== Bos taurus ATP1B3 (Sodium/potassium-transporting ATPase subunit beta-3) [Q3T0C6] ==

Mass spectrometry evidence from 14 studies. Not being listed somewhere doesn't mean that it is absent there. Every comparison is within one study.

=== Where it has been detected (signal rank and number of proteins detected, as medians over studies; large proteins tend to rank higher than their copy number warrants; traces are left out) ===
  myoblasts	rank 540 of 4800 (1 study)
  sperm	rank 380 of 1700 (3 studies, 250 to 380)
  peripheral blood lymphocytes	rank 420 of 1900 (1 study)
  blastocyst	rank 650 of 2200 (2 studies, 410 to 880)
  rumen epithelium	rank 880 of 3000 (1 study)
  MDBK cells (Bos taurus with Caprine alphaherpesvirus 1)	rank 950 of 3100 (1 study)
  MDBK cells	rank 1000 of 3100 (1 study)
  cumulus cells	rank 1100 of 2100 (1 study)
  soft palate epithelial cells (Bos taurus with Foot-and-mouth disease virus)	rank 1400 of 2400 (1 study)
  testis	rank 2000 of 4400 (1 study)

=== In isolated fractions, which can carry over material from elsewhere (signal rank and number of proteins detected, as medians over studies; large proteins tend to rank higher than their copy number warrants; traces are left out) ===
  rod outer segments, membranes	rank 280 of 2900 (1 study)
  BL20 cells, extracellular vesicles (Bos taurus with Theileria annulata)	rank 200 of 810 (1 study)